**Human A549 lung carcinoma cells treated with actinomycin D plus nutlin-3a versus untreated cells: lysate proteins (1 to 191 of 575)**

A549 lung carcinoma cells, which carry wild-type p53, were exposed to a low dose of actinomycin D together with nutlin-3a for 48 hours, alongside untreated cells. Nutlin-3a blocks the interaction between MDM2 and p53, which stops MDM2 from degrading p53. Low-dose actinomycin D inhibits ribosomal RNA synthesis, which triggers nucleolar stress and further stabilises p53. The two drugs act together to strongly activate selected p53 target genes.

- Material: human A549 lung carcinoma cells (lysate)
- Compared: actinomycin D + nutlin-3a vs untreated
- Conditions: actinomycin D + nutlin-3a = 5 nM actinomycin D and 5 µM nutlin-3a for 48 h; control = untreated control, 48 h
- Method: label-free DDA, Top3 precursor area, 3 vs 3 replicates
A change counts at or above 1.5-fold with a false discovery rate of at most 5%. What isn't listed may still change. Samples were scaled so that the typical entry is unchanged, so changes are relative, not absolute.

Of 1537 proteins tested, 270 were higher and 305 lower in “actinomycin D + nutlin-3a” than in “control”.

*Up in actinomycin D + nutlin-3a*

| gene | description | fold | same direction in |
| --- | --- | --- | --- |
| CEACAM1 | Cell adhesion molecule CEACAM1 | 90-fold | 3/3 |
| RRAD | GTP-binding protein RAD | 57-fold | 3/3 |
| RETSAT | All-trans-retinol 13,14-reductase | 55-fold | 3/3 |
| FBXO2 | F-box only protein 2 | 44-fold | 3/3 |
| GPX1 | Glutathione peroxidase 1 | 44-fold | 3/3 |
| DHRS7 | Dehydrogenase/reductase SDR family member 7 | 38-fold | 3/3 |
| MDM2 | E3 ubiquitin-protein ligase Mdm2 | 33-fold | 3/3 |
| MFGE8 | Lactadherin | 32-fold | 3/3 |
| DPYSL4 | Dihydropyrimidinase-related protein 4 | 31-fold | 3/3 |
| KLRG2 | Killer cell lectin-like receptor subfamily G member 2 | 28-fold | 3/3 |
| CTSH | Pro-cathepsin H | 21-fold | 3/3 |
| CDKN1A | Cyclin-dependent kinase inhibitor 1 | 21-fold | 3/3 |
| CYP2S1 | Cytochrome P450 2S1 | 21-fold | 3/3 |
| APOBEC3C | DNA dC->dU-editing enzyme APOBEC-3C | 20-fold | 3/3 |
| ABHD14B | Putative protein-lysine deacylase ABHD14B | 17-fold | 3/3 |
| PRXL2A | Peroxiredoxin-like 2A | 17-fold | 3/3 |
| JUNB | Transcription factor JunB | 16-fold | 3/3 |
| PLIN2 | Perilipin-2 | 14-fold | 3/3 |
| TP53I3 | Quinone oxidoreductase PIG3 | 13-fold | 3/3 |
| FRMD8 | FERM domain-containing protein 8 | 13-fold | 3/3 |
| BPNT1 | 3'(2'),5'-bisphosphate nucleotidase 1 | 12-fold | 3/3 |
| PSMB8 | Proteasome subunit beta type-8 | 12-fold | 3/3 |
| FBXO22 | F-box only protein 22 | 11-fold | 3/3 |
| CMBL | Carboxymethylenebutenolidase homolog | 11-fold | 3/3 |
| CEP170B | Centrosomal protein of 170 kDa protein B | 11-fold | 3/3 |
| FDXR | NADPH:adrenodoxin oxidoreductase, mitochondrial | 10-fold | 3/3 |
| PDLIM7 | PDZ and LIM domain protein 7 | 9.4-fold | 3/3 |
| NADSYN1 | Glutamine-dependent NAD(+) synthetase | 8.5-fold | 3/3 |
| CPE | Carboxypeptidase E | 8-fold | 2/2 |
| PLD3 | 5'-3' exonuclease PLD3 | 7.8-fold | 3/3 |
| FECH | Ferrochelatase, mitochondrial | 7.5-fold | 3/3 |
| CST3 | Cystatin-C | 7.4-fold | 3/3 |
| STAT3 | Signal transducer and activator of transcription 3 | 7.2-fold | 3/3 |
| H2AC20 | Histone H2A type 2-C | 7.1-fold | 3/3 |
| EPHA2 | Ephrin type-A receptor 2 | 7-fold | 3/3 |
| GLB1 | Beta-galactosidase | 6.3-fold | 3/3 |
| DECR2 | Peroxisomal 2,4-dienoyl-CoA reductase [(3E)-enoyl-CoA-producing] | 6.1-fold | 3/3 |
| RPN2 | Dolichyl-diphosphooligosaccharide--protein glycosyltransferase subunit 2 | 6-fold | 3/3 |
| RTCA | RNA 3'-terminal phosphate cyclase | 5.9-fold | 3/3 |
| DDB2 | DNA damage-binding protein 2 | 5.9-fold | 3/3 |
| NPTX1 | Neuronal pentraxin-1 | 5.6-fold | 3/3 |
| GM2A | Ganglioside GM2 activator | 5.6-fold | 3/3 |
| AK1 | Adenylate kinase isoenzyme 1 | 5.5-fold | 3/3 |
| FBN2 | Fibrillin-2 | 5.5-fold | 3/3 |
| EPS8L2 | Epidermal growth factor receptor kinase substrate 8-like protein 2 | 5.5-fold | 3/3 |
| TIGAR | Fructose-2,6-bisphosphatase TIGAR | 5.5-fold | 3/3 |
| LGALS3BP | Galectin-3-binding protein | 5.5-fold | 3/3 |
| SERPINE1 | Plasminogen activator inhibitor 1 | 5.4-fold | 3/3 |
| ARPC1A | Actin-related protein 2/3 complex subunit 1A | 5.4-fold | 3/3 |
| NPEPL1 | Probable aminopeptidase NPEPL1 | 5.2-fold | 3/3 |
| ALDH7A1 | Alpha-aminoadipic semialdehyde dehydrogenase | 5.2-fold | 3/3 |
| CANT1 | Soluble calcium-activated nucleotidase 1 | 5.2-fold | 3/3 |
| IMPA1 | Inositol monophosphatase 1 | 4.9-fold | 3/3 |
| INPP1 | Inositol polyphosphate 1-phosphatase | 4.8-fold | 3/3 |
| PREPL | Prolyl endopeptidase-like | 4.7-fold | 3/3 |
| ACAT2 | Acetyl-CoA acetyltransferase, cytosolic | 4.7-fold | 3/3 |
| SLC27A2 | Long-chain fatty acid transport protein 2 | 4.6-fold | 3/3 |
| SNRPD2 | Small nuclear ribonucleoprotein Sm D2 | 4.6-fold | 3/3 |
| APOL2 | Apolipoprotein L2 | 4.5-fold | 3/3 |
| PRCP | Lysosomal Pro-X carboxypeptidase | 4.4-fold | 3/3 |
| MLF2 | Myeloid leukemia factor 2 | 4.3-fold | 3/3 |
| ALDH1B1 | Aldehyde dehydrogenase X, mitochondrial | 4.3-fold | 3/3 |
| PROCR | Endothelial protein C receptor | 4.2-fold | 3/3 |
| MICALL1 | MICAL-like protein 1 | 4.1-fold | 3/3 |
| DHX9 | ATP-dependent RNA helicase A | 4.1-fold | 3/3 |
| ACTA1 | Actin, alpha skeletal muscle | 3.9-fold | 3/3 |
| PGM2 | Phosphopentomutase | 3.9-fold | 3/3 |
| HSPA4L | Heat shock 70 kDa protein 4L | 3.9-fold | 3/3 |
| MAN2B1 | Lysosomal alpha-mannosidase | 3.9-fold | 3/3 |
| CES1 | Liver carboxylesterase 1 | 3.8-fold | 3/3 |
| PML | Protein PML | 3.8-fold | 3/3 |
| MLEC | Malectin | 3.8-fold | 3/3 |
| CRIP2 | Cysteine-rich protein 2 | 3.7-fold | 3/3 |
| SDC4 | Syndecan-4 | 3.6-fold | 3/3 |
| PYGL | Glycogen phosphorylase, liver form | 3.6-fold | 3/3 |
| WDR82 | WD repeat-containing protein 82 | 3.6-fold | 3/3 |
| ATP6AP2 | Renin receptor | 3.5-fold | 3/3 |
| SEC31A | Protein transport protein Sec31A | 3.5-fold | 3/3 |
| CORO1B | Coronin-1B | 3.5-fold | 3/3 |
| PNP | Purine nucleoside phosphorylase | 3.4-fold | 3/3 |
| EMC7 | Endoplasmic reticulum membrane protein complex subunit 7 | 3.4-fold | 3/3 |
| WDR12 | Ribosome biogenesis protein WDR12 | 3.4-fold | 3/3 |
| NTPCR | Cancer-related nucleoside-triphosphatase | 3.4-fold | 3/3 |
| GIT1 | ARF GTPase-activating protein GIT1 | 3.3-fold | 3/3 |
| CSTF1 | Cleavage stimulation factor subunit 1 | 3.3-fold | 3/3 |
| ESYT1 | Extended synaptotagmin-1 | 3.2-fold | 3/3 |
| SSR4 | Translocon-associated protein subunit delta | 3.2-fold | 3/3 |
| GRHPR | Glyoxylate reductase/hydroxypyruvate reductase | 3.2-fold | 3/3 |
| SERPINB1 | Leukocyte elastase inhibitor | 3.1-fold | 3/3 |
| NANS | N-acetylneuraminate-9-phosphate synthase | 3.1-fold | 3/3 |
| DDX1 | ATP-dependent RNA helicase DDX1 | 3.1-fold | 3/3 |
| GALK1 | Galactokinase | 3.1-fold | 3/3 |

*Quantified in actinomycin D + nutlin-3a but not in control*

| gene | protein name | replicates detected |
| --- | --- | --- |
| CES2 | Cocaine esterase | 3/3 |
| TP53 | Cellular tumor antigen p53 | 3/3 |
| ERAP1 | Endoplasmic reticulum aminopeptidase 1 | 3/3 |
| AKR1B15 | Aldo-keto reductase family 1 member B15 | 3/3 |

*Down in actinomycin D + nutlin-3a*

| symbol | description | fold | same direction in |
| --- | --- | --- | --- |
| MKI67 | Proliferation marker protein Ki-67 | 20-fold | 3/3 |
| URI1 | Unconventional prefoldin RPB5 interactor 1 | 17-fold | 3/3 |
| DHFR | Dihydrofolate reductase | 17-fold | 3/3 |
| TNS3 | Tensin-3 | 16-fold | 3/3 |
| HMGCS1 | Hydroxymethylglutaryl-CoA synthase, cytoplasmic | 14-fold | 3/3 |
| MT2A | Metallothionein-2 | 13-fold | 3/3 |
| PARD3 | Partitioning defective 3 homolog | 13-fold | 3/3 |
| STMN1 | Stathmin | 9.9-fold | 3/3 |
| CPLX2 | Complexin-2 | 9.5-fold | 3/3 |
| LDLR | Low-density lipoprotein receptor | 9.3-fold | 2/2 |
| IGFBP4 | Insulin-like growth factor-binding protein 4 | 9-fold | 3/3 |
| SMARCE1 | SWI/SNF-related matrix-associated actin-dependent regulator of chromatin subfamily E member 1 | 8.4-fold | 3/3 |
| CRIM1 | Cysteine-rich motor neuron 1 protein | 7.9-fold | 3/3 |
| TACC2 | Transforming acidic coiled-coil-containing protein 2 | 7.1-fold | 3/3 |
| TPD52L1 | Tumor protein D53 | 6.9-fold | 3/3 |
| LAMC2 | Laminin subunit gamma-2 | 6.8-fold | 3/3 |
| DUT | Deoxyuridine 5'-triphosphate nucleotidohydrolase, mitochondrial | 6.8-fold | 3/3 |
| RPS5 | Small ribosomal subunit protein uS7 | 6.6-fold | 3/3 |
| HPGD | 15-hydroxyprostaglandin dehydrogenase [NAD(+)] | 5.6-fold | 3/3 |
| PTPRJ | Receptor-type tyrosine-protein phosphatase eta | 5.4-fold | 3/3 |
| EDF1 | Endothelial differentiation-related factor 1 | 5.2-fold | 3/3 |
| ALCAM | CD166 antigen | 5.1-fold | 3/3 |
| NCAPH | Condensin complex subunit 2 | 5-fold | 3/3 |
| NUCB1 | Nucleobindin-1 | 4.9-fold | 3/3 |
| LMNB1 | Lamin-B1 | 4.8-fold | 3/3 |
| CCDC9 | Coiled-coil domain-containing protein 9 | 4.7-fold | 3/3 |
| CHCHD2 | Coiled-coil-helix-coiled-coil-helix domain-containing protein 2 | 4.6-fold | 3/3 |
| AKAP12 | A-kinase anchor protein 12 | 4.6-fold | 3/3 |
| LGMN | Legumain | 4.6-fold | 3/3 |
| MLPH | Melanophilin | 4.6-fold | 3/3 |
| AP2A1 | AP-2 complex subunit alpha-1 | 4.4-fold | 3/3 |
| BOD1L1 | Biorientation of chromosomes in cell division protein 1-like 1 | 4.4-fold | 3/3 |
| SH3KBP1 | SH3 domain-containing kinase-binding protein 1 | 4.3-fold | 3/3 |
| GOLM1 | Golgi membrane protein 1 | 4.1-fold | 3/3 |
| DNAJC9 | DnaJ homolog subfamily C member 9 | 4.1-fold | 3/3 |
| COL12A1 | Collagen alpha-1(XII) chain | 4-fold | 3/3 |
| CALU | Calumenin | 4-fold | 3/3 |
| TTC1 | Tetratricopeptide repeat protein 1 | 4-fold | 3/3 |
| LRRFIP1 | Leucine-rich repeat flightless-interacting protein 1 | 3.9-fold | 3/3 |
| PTMS | Parathymosin | 3.9-fold | 3/3 |
| CNBP | CCHC-type zinc finger nucleic acid binding protein | 3.8-fold | 3/3 |
| EIF4EBP1 | Eukaryotic translation initiation factor 4E-binding protein 1 | 3.8-fold | 3/3 |
| NUMA1 | Nuclear mitotic apparatus protein 1 | 3.8-fold | 3/3 |
| PIH1D1 | PIH1 domain-containing protein 1 | 3.7-fold | 3/3 |
| MARCKS | Myristoylated alanine-rich C-kinase substrate | 3.6-fold | 3/3 |
| MARCKSL1 | MARCKS-related protein | 3.6-fold | 3/3 |
| FAU | Ubiquitin-like FUBI-ribosomal protein eS30 fusion protein | 3.6-fold | 3/3 |
| PTMA | Prothymosin alpha | 3.5-fold | 3/3 |
| NOLC1 | Nucleolar and coiled-body phosphoprotein 1 | 3.5-fold | 3/3 |
| YBX1 | Y-box-binding protein 1 | 3.5-fold | 3/3 |
| NR3C1 | Glucocorticoid receptor | 3.5-fold | 3/3 |
| PRRC2C | Protein PRRC2C | 3.4-fold | 3/3 |
| JPT2 | Jupiter microtubule associated homolog 2 | 3.4-fold | 3/3 |
| TPM1 | Tropomyosin alpha-1 chain | 3.4-fold | 3/3 |
| MTDH | Protein LYRIC | 3.4-fold | 3/3 |
| DCBLD2 | Discoidin, CUB and LCCL domain-containing protein 2 | 3.4-fold | 3/3 |
| NUP98 | Nuclear pore complex protein Nup98-Nup96 | 3.4-fold | 3/3 |
| RPL29 | Large ribosomal subunit protein eL29 | 3.3-fold | 3/3 |
| GIGYF2 | GRB10-interacting GYF protein 2 | 3.3-fold | 3/3 |
| MYL12B | Myosin regulatory light chain 12B | 3.3-fold | 3/3 |
| PSMD9 | 26S proteasome non-ATPase regulatory subunit 9 | 3.3-fold | 3/3 |
| HMGB2 | High mobility group protein B2 | 3.2-fold | 3/3 |
| EPB41L2 | Band 4.1-like protein 2 | 3.2-fold | 3/3 |
| PTPN12 | Tyrosine-protein phosphatase non-receptor type 12 | 3.2-fold | 3/3 |
| MRPL12 | Large ribosomal subunit protein bL12m | 3.2-fold | 3/3 |
| SPTAN1 | Spectrin alpha chain, non-erythrocytic 1 | 3.2-fold | 3/3 |
| CTNNA1 | Catenin alpha-1 | 3.2-fold | 3/3 |
| HNRNPAB | Heterogeneous nuclear ribonucleoprotein A/B | 3.2-fold | 3/3 |
| IK | Protein Red | 3.2-fold | 3/3 |
| TNKS1BP1 | 182 kDa tankyrase-1-binding protein | 3.2-fold | 3/3 |
| THRAP3 | Thyroid hormone receptor-associated protein 3 | 3.1-fold | 3/3 |
| TMPO | Lamina-associated polypeptide 2, isoform alpha | 3.1-fold | 3/3 |
| FDPS | Farnesyl pyrophosphate synthase | 3.1-fold | 3/3 |
| MCM7 | DNA replication licensing factor MCM7 | 3.1-fold | 3/3 |
| RANGAP1 | Ran GTPase-activating protein 1 | 3.1-fold | 3/3 |
| SMNDC1 | Survival of motor neuron-related-splicing factor 30 | 3.1-fold | 3/3 |
| TRIR | Telomerase RNA component interacting RNase | 3.1-fold | 3/3 |
| EPHB2 | Ephrin type-B receptor 2 | 3.1-fold | 3/3 |
| RPS21 | Small ribosomal subunit protein eS21 | 3-fold | 3/3 |
| MAP7 | Ensconsin | 3-fold | 3/3 |
| AP2M1 | AP-2 complex subunit mu | 3-fold | 3/3 |
| NUDC | Nuclear migration protein nudC | 3-fold | 3/3 |
| CEP170 | Centrosomal protein of 170 kDa | 2.9-fold | 3/3 |
| ITGAV | Integrin alpha-V | 2.9-fold | 3/3 |
| UBAP2 | Ubiquitin-associated protein 2 | 2.9-fold | 3/3 |
| LAMB1 | Laminin subunit beta-1 | 2.9-fold | 3/3 |
| ZNF830 | Zinc finger protein 830 | 2.9-fold | 3/3 |
| MAP4 | Microtubule-associated protein 4 | 2.9-fold | 3/3 |
| SARNP | SAP domain-containing ribonucleoprotein | 2.9-fold | 3/3 |
| KPNA2 | Importin subunit alpha-1 | 2.9-fold | 3/3 |
| RPS17 | Small ribosomal subunit protein eS17 | 2.9-fold | 3/3 |

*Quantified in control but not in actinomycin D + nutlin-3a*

| gene | name | replicates detected |
| --- | --- | --- |
| MTUS1 | Microtubule-associated tumor suppressor 1 | 3/3 |
| SRSF9 | Serine/arginine-rich splicing factor 9 | 3/3 |
| ZNF787 | Zinc finger protein 787 | 3/3 |
| TIMP2 | Metalloproteinase inhibitor 2 | 3/3 |

Classic p53 targets rise strongly, including MDM2, CDKN1A (p21), TP53I3 and FDXR, along with RETSAT, FBXO2, KLRG2, CTSH and FRMD8. p53 itself is detected only in treated cells, consistent with its stabilisation. Proliferation-linked proteins such as MKI67, DHFR, STMN1 and HMGB2 fall, fitting cell-cycle arrest, but actinomycin D also damps transcription generally, so not every change need depend on p53.